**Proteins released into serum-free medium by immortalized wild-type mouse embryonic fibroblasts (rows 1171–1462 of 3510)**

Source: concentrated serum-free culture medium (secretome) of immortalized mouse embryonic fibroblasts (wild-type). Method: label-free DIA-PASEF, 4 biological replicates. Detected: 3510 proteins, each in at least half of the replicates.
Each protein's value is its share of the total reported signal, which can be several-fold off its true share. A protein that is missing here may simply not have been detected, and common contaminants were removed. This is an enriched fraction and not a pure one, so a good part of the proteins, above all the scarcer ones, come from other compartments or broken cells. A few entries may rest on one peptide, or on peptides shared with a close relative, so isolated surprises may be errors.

| rank | gene | protein id | abundance (ppm) | detected in | usual location |
| --- | --- | --- | --- | --- | --- |
| 1171 | Mob4 | Q6PEB6 | 87 | 4/4 | cytoplasm and perinuclear region |
| 1172 | Gspt1 | Q8R050 | 87 | 4/4 |  |
| 1173 | Acaca | Q5SWU9 | 87 | 4/4 | cytoplasm and cytosol |
| 1174 | Ube2e3/Ube2e2 | P52483 | 86 | 4/4 | nucleus and cytoplasm |
| 1175 | Khdrbs1 | Q60749 | 86 | 4/4 | nucleus and cytoplasm |
| 1176 | Selenop | P70274 | 86 | 4/4 | secreted |
| 1177 | Wasf2 | Q8BH43 | 86 | 4/4 | cytoplasm and cytoskeleton |
| 1178 | Gla | P51569 | 86 | 4/4 | lysosome |
| 1179 | Mrto4 | Q9D0I8 | 86 | 4/4 | nucleus and nucleolus |
| 1180 | Nedd8 | P29595 | 85 | 4/4 | nucleus |
| 1181 | Pacsin2 | Q9WVE8 | 85 | 4/4 | cytoplasm and cytoskeleton |
| 1182 | Gstm3 | P19639 | 85 | 4/4 | cytoplasm |
| 1183 | Nrp2 | O35375 | 85 | 4/4 | membrane |
| 1184 | Baiap2 | Q8BKX1 | 85 | 4/4 | cytoplasm and membrane |
| 1185 | Fermt2 | Q8CIB5 | 85 | 4/4 | cytoplasm and cell cortex |
| 1186 | CLIC5 | P35526 | 85 | 4/4 | Golgi and cytoplasm |
| 1187 | Rabggtb | P53612 | 85 | 4/4 |  |
| 1188 | Hmgn3 | Q9DCB1 | 85 | 4/4 | nucleus |
| 1189 | EFTUD2 | A4FUD3 | 85 | 4/4 | nucleus |
| 1190 | Boc | Q6AZB0 | 85 | 4/4 | membrane |
| 1191 | Dlk2 | Q8K1E3 | 85 | 4/4 | membrane |
| 1192 | Ntn4 | Q9JI33 | 85 | 4/4 | secreted and extracellular space |
| 1193 | Prmt5 | Q8CIG8 | 84 | 4/4 | cytoplasm and nucleus |
| 1194 | Copg1 | Q9QZE5 | 84 | 4/4 | cytoplasm and cytosol |
| 1195 | Enoph1 | Q8BGB7 | 84 | 4/4 | cytoplasm and nucleus |
| 1196 | Naga | Q9QWR8 | 84 | 4/4 | lysosome |
| 1197 | Shmt1 | P50431 | 84 | 4/4 | cytoplasm |
| 1198 | Psmd2 | Q8VDM4 | 84 | 4/4 |  |
| 1199 | Vbp1 | P61759 | 84 | 4/4 | cytoplasm and nucleus |
| 1200 | Eif5b | Q05D44 | 84 | 4/4 | cytoplasm |
| 1201 | Rcc2 | Q8BK67 | 84 | 4/4 | nucleus and nucleolus |
| 1202 | F11r | O88792 | 84 | 4/4 | cell junction and tight junction |
| 1203 | Larp4 | Q8BWW4 | 84 | 4/4 | cytoplasm and stress granule |
| 1204 | Rplp1 | P47955 | 84 | 4/4 |  |
| 1205 | Carmil1 | Q6EDY6 | 83 | 4/4 | cytoplasm and cytoskeleton |
| 1206 | Hs6st1 | Q9QYK5 | 83 | 4/4 | membrane |
| 1207 | Dctn3 | Q9Z0Y1 | 83 | 4/4 | cytoplasm and cytoskeleton |
| 1208 | Naa15 | Q80UM3 | 83 | 4/4 | cytoplasm and nucleus |
| 1209 | Nt5c | Q9JM14 | 83 | 4/4 | cytoplasm |
| 1210 | Tnfrsf9 | P20334 | 83 | 4/4 | cell membrane |
| 1211 | Snrpd1 | P62315 | 83 | 4/4 | cytoplasm and cytosol |
| 1212 | Sec13 | Q9D1M0 | 82 | 4/4 | cytoplasmic vesicle and copii-coated vesicle membrane |
| 1213 | Palm | Q9Z0P4 | 82 | 4/4 | cell membrane and cell projection |
| 1214 | Mcm6 | P97311 | 82 | 4/4 | nucleus and chromosome |
| 1215 | Snrpf | P62307 | 82 | 4/4 | cytoplasm and cytosol |
| 1216 | Cavin2 | Q63918 | 82 | 4/4 | cytoplasm and cytosol |
| 1217 | Kif5b | Q61768 | 82 | 4/4 | cytoplasm and cytoskeleton |
| 1218 | G6pdx | Q00612 | 82 | 4/4 | cytoplasm and cytosol |
| 1219 | Glb1 | P23780 | 82 | 4/4 | lysosome |
| 1220 | Wdr77 | Q99J09 | 82 | 4/4 | nucleus and cytoplasm |
| 1221 | Eif4ebp1 | Q60876 | 81 | 4/4 | cytoplasm and nucleus |
| 1222 | Rbms2 | Q8VC70 | 81 | 4/4 | nucleus |
| 1223 | Smc2 | Q8CG48 | 81 | 4/4 | nucleus and cytoplasm |
| 1224 | Phldb1 | Q6PDH0 | 81 | 4/4 |  |
| 1225 | Scfd1 | Q8BRF7 | 81 | 4/4 | cytoplasm and endoplasmic reticulum |
| 1226 | Septin10 | Q8C650 | 80 | 4/4 | cytoplasm and cytoskeleton |
| 1227 | Rab32 | Q9CZE3 | 80 | 4/4 | mitochondrion and cytoplasmic vesicle |
| 1228 | Nln | Q91YP2 | 80 | 4/4 | mitochondrion and cytoplasm |
| 1229 | Ugdh | O70475 | 80 | 4/4 |  |
| 1230 | Bzw1 | Q9CQC6 | 80 | 4/4 |  |
| 1231 | Ehd1 | Q9WVK4 | 80 | 4/4 | recycling endosome membrane and early endosome membrane |
| 1232 | Nudt9 | Q8BVU5 | 80 | 4/4 | mitochondrion |
| 1233 | Pawr | Q925B0 | 79 | 4/4 | cytoplasm and nucleus |
| 1234 | Pura | P42669 | 79 | 4/4 | nucleus |
| 1235 | Col18a1 | P39061 | 79 | 4/4 | secreted and extracellular space |
| 1236 | Dcps | Q9DAR7 | 79 | 4/4 | cytoplasm and nucleus |
| 1237 | Dld | O08749 | 79 | 4/4 | mitochondrion and nucleus |
| 1238 | Sidt2 | Q8CIF6 | 79 | 4/4 | lysosome and cell membrane |
| 1239 | Nqo2 | Q9JI75 | 79 | 4/4 | cytoplasm |
| 1240 | Nf2 | P46662 | 79 | 4/4 | cell membrane and cell projection |
| 1241 | Ublcp1 | Q8BGR9 | 78 | 4/4 | nucleus |
| 1242 | Dync1h1 | Q9JHU4 | 78 | 4/4 | cytoplasm and cytoskeleton |
| 1243 | Cd82 | P40237 | 78 | 4/4 | cell membrane and cytoplasmic vesicle |
| 1244 | Csde1 | Q91W50 | 78 | 4/4 | cytoplasm and stress granule |
| 1245 | Nudt3 | Q9JI46 | 78 | 4/4 | cytoplasm and nucleus |
| 1246 | Psmd8 | Q9CX56 | 78 | 4/4 |  |
| 1247 | Grpel1 | Q99LP6 | 78 | 4/4 | mitochondrion |
| 1248 | Csrp2 | P97314 | 78 | 4/4 | nucleus |
| 1249 | Celsr3 | Q91ZI0 | 78 | 4/4 | cell membrane |
| 1250 | Timm8a1 | Q9WVA2 | 78 | 4/4 | mitochondrion |
| 1251 | Mat2a | Q3THS6 | 77 | 4/4 |  |
| 1252 | Ap1m1 | P35585 | 77 | 4/4 | Golgi and cytoplasmic vesicle |
| 1253 | Sf1 | Q64213 | 77 | 4/4 | nucleus |
| 1254 | Cd14 | P10810 | 77 | 4/4 | cell membrane and secreted |
| 1255 | Sf3a3 | Q9D554 | 77 | 4/4 | nucleus |
| 1256 | Tnks1bp1 | P58871 | 77 | 4/4 | nucleus and cytoplasm |
| 1257 | Crim1 | Q9JLL0 | 77 | 4/4 | membrane |
| 1258 | Dhx15 | O35286 | 77 | 4/4 | nucleus and nucleolus |
| 1259 | COPS3 | A6H7B5 | 77 | 4/4 | cytoplasm and nucleus |
| 1260 | Sgce | O70258 | 77 | 4/4 | cell membrane and sarcolemma |
| 1261 | Arhgap1 | Q5FWK3 | 76 | 4/4 | cytoplasm |
| 1262 | Cfdp1 | O88271 | 76 | 4/4 | chromosome and centromere |
| 1263 | H1-2 | P15864 | 76 | 4/4 | nucleus and chromosome |
| 1264 | Polr2b | Q8CFI7 | 76 | 4/4 | nucleus |
| 1265 | U2AF1 | A1A4K8 | 76 | 4/4 | nucleus |
| 1266 | Cluh | Q5SW19 | 76 | 4/4 | cytoplasm and cytoplasmic granule |
| 1267 | Nit2 | Q9JHW2 | 76 | 4/4 | cytoplasm |
| 1268 | Gtf2a1l | Q8R4I4 | 76 | 4/4 | nucleus |
| 1269 | Dsc2 | P55292 | 76 | 4/4 | cell membrane and cell junction |
| 1270 | Psmd5 | Q8BJY1 | 76 | 4/4 |  |
| 1271 | Aldh7a1 | Q9DBF1 | 76 | 4/4 | cytoplasm and cytosol |
| 1272 | Capn2 | O08529 | 75 | 4/4 | cytoplasm and cell membrane |
| 1273 | Pltp | P55065 | 75 | 4/4 | secreted and nucleus |
| 1274 | Tbcd | Q8BYA0 | 75 | 4/4 | cell junction and tight junction |
| 1275 | Thsd7a | Q69ZU6 | 75 | 4/4 | cell membrane and cell projection |
| 1276 | Eef1a2 | P62631 | 75 | 4/4 | endoplasmic reticulum |
| 1277 | Scube3 | Q66PY1 | 75 | 4/4 | secreted and cell surface |
| 1278 | Abi1 | Q8CBW3 | 75 | 4/4 | cytoplasm and nucleus |
| 1279 | Acaa2 | Q8BWT1 | 75 | 4/4 | mitochondrion |
| 1280 | Srp14 | P16254 | 74 | 4/4 | cytoplasm |
| 1281 | Rps15 | P62843 | 74 | 4/4 | cytoplasm |
| 1282 | Nudcd1 | Q6PIP5 | 74 | 4/4 | cytoplasm and nucleus |
| 1283 | Sart3 | Q9JLI8 | 74 | 4/4 | nucleus and nucleoplasm |
| 1284 | Ecpas | Q6PDI5 | 74 | 4/4 | endoplasmic reticulum and endosome |
| 1285 | Galc | P54818 | 74 | 4/4 | lysosome |
| 1286 | Echs1 | Q8BH95 | 74 | 4/4 | mitochondrion |
| 1287 | Grhpr | Q91Z53 | 74 | 4/4 |  |
| 1288 | Fgfr1 | P16092 | 73 | 4/4 | cell membrane and nucleus |
| 1289 | Srp9 | P49962 | 73 | 4/4 | cytoplasm |
| 1290 | Srsf5 | O35326 | 73 | 4/4 | nucleus |
| 1291 | Eda2r | Q8BX35 | 73 | 4/4 | membrane |
| 1292 | Sgta | Q8BJU0 | 73 | 4/4 | cytoplasm and nucleus |
| 1293 | Angptl4 | Q9Z1P8 | 73 | 4/4 | secreted and extracellular space |
| 1294 | Ap2a1 | P17426 | 73 | 4/4 | cell membrane and membrane |
| 1295 | Akap12 | Q9WTQ5 | 73 | 4/4 | cytoplasm and cytoskeleton |
| 1296 | Farp1 | F8VPU2 | 73 | 4/4 | cell membrane and synapse |
| 1297 | Akr1b8 | P45377 | 73 | 4/4 | cytoplasm |
| 1298 | Ghr | P16882 | 73 | 4/4 | cell membrane and secreted |
| 1299 | Rwdd1 | Q9CQK7 | 73 | 4/4 |  |
| 1300 | S100a13 | P97352 | 73 | 4/4 | cytoplasm and secreted |
| 1301 | Galnt4 | O08832 | 73 | 4/4 | Golgi |
| 1302 | Khsrp | Q3U0V1 | 73 | 4/4 | nucleus and cytoplasm |
| 1303 | Plxnb2 | B2RXS4 | 73 | 4/4 | cell membrane |
| 1304 | Efcab7 | Q8VDY4 | 72 | 4/4 | cell projection and cilium membrane |
| 1305 | Fat3 | Q8BNA6 | 72 | 4/4 | membrane |
| 1306 | Ewsr1 | Q61545 | 72 | 4/4 | nucleus and cytoplasm |
| 1307 | Zranb2 | Q9R020 | 72 | 4/4 | nucleus |
| 1308 | Vapa | Q9WV55 | 72 | 4/4 | endoplasmic reticulum and cell membrane |
| 1309 | Kpna4 | O35343 | 72 | 4/4 | cytoplasm and nucleus |
| 1310 | Trnt1 | Q8K1J6 | 72 | 4/4 | mitochondrion and cytoplasm |
| 1311 | Papss1 | Q60967 | 72 | 4/4 |  |
| 1312 | Eif4e | P63073 | 71 | 4/4 | cytoplasm and p-body |
| 1313 | Rab5c | P35278 | 71 | 4/4 | cell membrane and early endosome membrane |
| 1314 | Vta1 | Q9CR26 | 71 | 4/4 | cytoplasm and endosome membrane |
| 1315 | Tbl2 | Q9R099 | 71 | 4/4 |  |
| 1316 | Aacs | Q9D2R0 | 71 | 4/4 | cytoplasm and cytosol |
| 1317 | Hmgn2 | P09602 | 71 | 4/4 | nucleus and cytoplasm |
| 1318 | Ttll12 | Q3UDE2 | 71 | 4/4 | cytoplasm and midbody |
| 1319 | Stxbp1 | O08599 | 71 | 4/4 | cytoplasm and cytosol |
| 1320 | Wdr5 | P61965 | 71 | 4/4 | nucleus |
| 1321 | Eogt | Q8BYW9 | 71 | 4/4 | endoplasmic reticulum |
| 1322 | Polr1c | P52432 | 71 | 4/4 | nucleus and cytoplasm |
| 1323 | Ubap2l | Q80X50 | 71 | 4/4 | nucleus and chromosome |
| 1324 | Ppp6r3 | Q922D4 | 71 | 4/4 | cytoplasm and nucleus |
| 1325 | Pitpna | P53810 | 71 | 4/4 | cytoplasm and nucleus |
| 1326 | Tuba3a | P05214 | 71 | 4/4 | cytoplasm and cytoskeleton |
| 1327 | Alyref | O08583 | 71 | 4/4 | nucleus and cytoplasm |
| 1328 | Srsf10 | Q9R0U0 | 71 | 4/4 | nucleus |
| 1329 | Naa25 | Q8BWZ3 | 70 | 4/4 | cytoplasm |
| 1330 | Rras2 | P62071 | 70 | 4/4 | cell membrane and Golgi |
| 1331 | Htra2 | Q9JIY5 | 70 | 4/4 | mitochondrion |
| 1332 | Ly6e | Q64253 | 70 | 4/4 | cell membrane |
| 1333 | Hkdc1 | Q91W97 | 70 | 3/4 | cytoplasm and mitochondrion |
| 1334 | Renbp | P82343 | 70 | 4/4 |  |
| 1335 | Phgdh | Q61753 | 70 | 4/4 |  |
| 1336 | Psmd4 | O35226 | 70 | 4/4 |  |
| 1337 | Cdc42bpb | Q7TT50 | 70 | 4/4 | cytoplasm and cell membrane |
| 1338 | Gstm2 | P15626 | 70 | 4/4 | cytoplasm |
| 1339 | Parva | Q9EPC1 | 70 | 4/4 | cell junction and focal adhesion |
| 1340 | Ca13 | Q9D6N1 | 70 | 4/4 |  |
| 1341 | Tubb6 | Q922F4 | 70 | 4/4 | cytoplasm and cytoskeleton |
| 1342 | Dhx9 | O70133 | 70 | 4/4 | nucleus and nucleoplasm |
| 1343 | Ubfd1 | Q78JW9 | 70 | 4/4 |  |
| 1344 | B3glct | Q8BHT6 | 70 | 4/4 | endoplasmic reticulum |
| 1345 | Plcb3 | P51432 | 69 | 4/4 | cytoplasm and membrane |
| 1346 | Aifm1 | Q9Z0X1 | 69 | 4/4 | mitochondrion and cytoplasm |
| 1347 | Postn | Q62009 | 69 | 4/4 | Golgi and secreted |
| 1348 | Lactb2 | Q99KR3 | 69 | 4/4 | mitochondrion |
| 1349 | Mfap5 | Q9QZJ6 | 69 | 4/4 | secreted and extracellular space |
| 1350 | F13a1 | Q8BH61 | 69 | 4/4 | cytoplasm and secreted |
| 1351 | Aak1 | Q3UHJ0 | 69 | 4/4 | cell membrane and membrane |
| 1352 | Ube2d1 | P61080 | 69 | 4/4 | cytoplasm |
| 1353 | Ifitm3 | Q9CQW9 | 69 | 4/4 | cell membrane and late endosome membrane |
| 1354 | Brox | Q8K2Q7 | 69 | 4/4 | nucleus |
| 1355 | Pih1d1 | Q9CQJ2 | 69 | 4/4 | nucleus |
| 1356 | Txnl4a | P83877 | 69 | 4/4 | nucleus |
| 1357 | Ada | P03958 | 69 | 4/4 | cell membrane and cell junction |
| 1358 | Ap1g1 | P22892 | 69 | 4/4 | Golgi and cytoplasmic vesicle |
| 1359 | Map1b | P14873 | 69 | 4/4 | cytoplasm and cytoskeleton |
| 1360 | Ctps2 | P70303 | 69 | 4/4 |  |
| 1361 | Ube2h | P62257 | 69 | 4/4 |  |
| 1362 | Klc1 | O88447 | 69 | 4/4 | cell projection and growth cone |
| 1363 | Dock5 | B2RY04 | 68 | 4/4 | cytoplasm and cell membrane |
| 1364 | Sms | P97355 | 68 | 4/4 |  |
| 1365 | Fuca1 | Q99LJ1 | 68 | 4/4 | lysosome |
| 1366 | Epha2 | Q03145 | 68 | 4/4 | cell membrane and cell projection |
| 1367 | Timm13 | P62075 | 68 | 4/4 | mitochondrion |
| 1368 | Thumpd1 | Q99J36 | 68 | 4/4 |  |
| 1369 | Pak2 | Q8CIN4 | 68 | 4/4 | cytoplasm and nucleus |
| 1370 | Tsg101 | Q61187 | 68 | 4/4 | cytoplasm and early endosome membrane |
| 1371 | Tmprss13 | Q5U405 | 68 | 4/4 | cell membrane and secreted |
| 1372 | Ccl17 | Q9WUZ6 | 67 | 4/4 | secreted |
| 1373 | Stx12 | Q9ER00 | 67 | 4/4 | endosome membrane and Golgi |
| 1374 | Comt | O88587 | 67 | 4/4 | cytoplasm and cell membrane |
| 1375 | COPZ1 | P35604 | 67 | 4/4 | cytoplasm and Golgi |
| 1376 | Ociad1 | Q9CRD0 | 67 | 4/4 | endosome |
| 1377 | Eif3i | Q9QZD9 | 67 | 4/4 | cytoplasm |
| 1378 | Pcnp | Q6P8I4 | 67 | 4/4 | nucleus |
| 1379 | Ppp1r2 | Q9DCL8 | 67 | 4/4 |  |
| 1380 | Gfpt2 | Q9Z2Z9 | 67 | 4/4 |  |
| 1381 | Cd81 | P35762 | 67 | 4/4 | cell membrane and basolateral cell membrane |
| 1382 | Marcks | P26645 | 67 | 4/4 | cell membrane and cytoplasm |
| 1383 | Adh5 | P28474 | 67 | 4/4 | cytoplasm |
| 1384 | Pgm3 | Q9CYR6 | 67 | 4/4 |  |
| 1385 | Pfdn1 | Q9CWM4 | 67 | 4/4 |  |
| 1386 | H2-K1 | P01901 | 67 | 4/4 | membrane |
| 1387 | Dctn1 | O08788 | 66 | 4/4 | cytoplasm and cytoskeleton |
| 1388 | Gemin5 | Q8BX17 | 66 | 4/4 | nucleus and nucleoplasm |
| 1389 | Usp39 | Q3TIX9 | 66 | 4/4 | nucleus |
| 1390 | Ddx42 | Q810A7 | 66 | 4/4 | cytoplasm and nucleus |
| 1391 | Cbfb | Q08024 | 66 | 4/4 | nucleus |
| 1392 | Lamtor5 | Q9D1L9 | 66 | 4/4 | lysosome and cytoplasm |
| 1393 | Hnrnpul2 | Q00PI9 | 66 | 4/4 | nucleus |
| 1394 | Acp6 | Q8BP40 | 66 | 4/4 | mitochondrion |
| 1395 | Hgs | Q99LI8 | 66 | 4/4 | cytoplasm and early endosome membrane |
| 1396 | Sf3b4 | Q8QZY9 | 66 | 4/4 | nucleus |
| 1397 | Lsm4 | Q9QXA5 | 66 | 4/4 | nucleus |
| 1398 | Cxadr | P97792 | 65 | 4/4 | cell membrane and basolateral cell membrane |
| 1399 | Chmp4b | Q9D8B3 | 65 | 4/4 | cytoplasm and cytosol |
| 1400 | Snap23 | O09044 | 65 | 4/4 | cell membrane and synapse |
| 1401 | Mtap | Q9CQ65 | 65 | 4/4 | cytoplasm and nucleus |
| 1402 | Mcm4 | P49717 | 65 | 4/4 | nucleus and chromosome |
| 1403 | Rrm2 | P11157 | 65 | 4/4 | cytoplasm and nucleus |
| 1404 | Sfn | O70456 | 65 | 4/4 | cytoplasm and nucleus |
| 1405 | Ddx39a | Q8VDW0 | 65 | 4/4 | nucleus and cytoplasm |
| 1406 | Ckb | Q04447 | 64 | 4/4 | cytoplasm and cytosol |
| 1407 | Flii | Q9JJ28 | 64 | 4/4 | nucleus and cytoplasm |
| 1408 | Srrm2 | Q8BTI8 | 64 | 4/4 | nucleus |
| 1409 | Pdxk | Q8K183 | 64 | 4/4 | cytoplasm and cytosol |
| 1410 | Atxn2l | Q7TQH0 | 64 | 4/4 | membrane and cytoplasm |
| 1411 | Septin8 | Q8CHH9 | 64 | 4/4 | cytoplasm and cytoskeleton |
| 1412 | Asl | Q91YI0 | 64 | 4/4 |  |
| 1413 | Iah1 | Q9DB29 | 64 | 4/4 |  |
| 1414 | Ddah2 | Q99LD8 | 64 | 4/4 | cytoplasm and mitochondrion |
| 1415 | Safb | D3YXK2 | 63 | 4/4 | nucleus |
| 1416 | IGFBP1 | P24591 | 63 | 4/4 | secreted |
| 1417 | Nif3l1 | Q9EQ80 | 63 | 4/4 | cytoplasm and nucleus |
| 1418 | Snf8 | Q9CZ28 | 63 | 4/4 | cytoplasm and endosome membrane |
| 1419 | Hnrnpa0 | Q9CX86 | 63 | 4/4 | nucleus |
| 1420 | PPP3R1 | P63099 | 63 | 4/4 | cytoplasm and cytosol |
| 1421 | Xdh | Q00519 | 63 | 4/4 | cytoplasm and peroxisome |
| 1422 | Tbcc | Q8VCN9 | 62 | 4/4 | cytoplasm |
| 1423 | Sdc1 | P18828 | 62 | 4/4 | membrane and secreted |
| 1424 | Camk2b | P28652 | 62 | 4/4 | cytoplasm and cytoskeleton |
| 1425 | Nckap1 | P28660 | 62 | 4/4 | cell membrane and cell projection |
| 1426 | Hpcal1 | P62748 | 62 | 4/4 | membrane |
| 1427 | Lrp5 | Q91VN0 | 62 | 4/4 | membrane and endoplasmic reticulum |
| 1428 | Gnas | P63094 | 62 | 4/4 | cell membrane |
| 1429 | Fabp4 | P04117 | 62 | 4/4 | cytoplasm and nucleus |
| 1430 | Eif1ax | Q8BMJ3 | 62 | 4/4 | cytoplasm |
| 1431 | Creg1 | O88668 | 62 | 4/4 | secreted |
| 1432 | Gmds | Q8K0C9 | 62 | 4/4 |  |
| 1433 | Poglut3 | G5E897 | 62 | 4/4 | endoplasmic reticulum |
| 1434 | Snx2 | Q9CWK8 | 61 | 4/4 | early endosome membrane and cell projection |
| 1435 | Lmod1 | Q8BVA4 | 61 | 4/4 | cytoplasm and myofibril |
| 1436 | PPIL1 | Q5E992 | 61 | 4/4 | nucleus |
| 1437 | Pofut1 | Q91ZW2 | 61 | 4/4 | endoplasmic reticulum |
| 1438 | Carhsp1 | Q9CR86 | 61 | 4/4 | cytoplasm and p-body |
| 1439 | Psmc4 | P54775 | 61 | 4/4 | cytoplasm and nucleus |
| 1440 | Tspan4 | Q9DCK3 | 61 | 4/4 | membrane |
| 1441 | Tes | P47226 | 61 | 4/4 | cytoplasm and cell junction |
| 1442 | Pmm2 | Q9Z2M7 | 61 | 4/4 | cytoplasm |
| 1443 | Ppard | P35396 | 61 | 4/4 | nucleus |
| 1444 | Trappc3 | O55013 | 61 | 4/4 | Golgi and endoplasmic reticulum |
| 1445 | Sord | Q64442 | 61 | 4/4 | mitochondrion and cell projection |
| 1446 | Dctd | Q8K2D6 | 61 | 4/4 |  |
| 1447 | UBL5 | Q3T0Z3 | 61 | 4/4 | cytoplasm and nucleus |
| 1448 | RPS27 | Q2KHT7 | 61 | 4/4 | cytoplasm and nucleus |
| 1449 | Fah | P35505 | 60 | 4/4 |  |
| 1450 | Vasp | P70460 | 60 | 4/4 | cytoplasm and cytoskeleton |
| 1451 | Sil1 | Q9EPK6 | 60 | 4/4 | endoplasmic reticulum |
| 1452 | Eci1 | P42125 | 60 | 4/4 | mitochondrion |
| 1453 | Top2a | Q01320 | 60 | 4/4 | cytoplasm and nucleus |
| 1454 | Lsm7 | Q9CQQ8 | 60 | 4/4 | nucleus |
| 1455 | Metrn | Q8C1Q4 | 60 | 4/4 | secreted |
| 1456 | Fntb | Q8K2I1 | 60 | 4/4 |  |
| 1457 | Dhx36 | Q8VHK9 | 60 | 4/4 | nucleus and cytoplasm |
| 1458 | Qars1 | Q8BML9 | 60 | 4/4 | cytoplasm and cytosol |
| 1459 | Lmnb2 | P21619 | 60 | 4/4 | nucleus |
| 1460 | Usp7 | Q6A4J8 | 60 | 4/4 | nucleus and cytoplasm |
| 1461 | Galk1 | Q9R0N0 | 60 | 4/4 |  |
| 1462 | Cops5 | O35864 | 60 | 4/4 | cytoplasm and cytosol |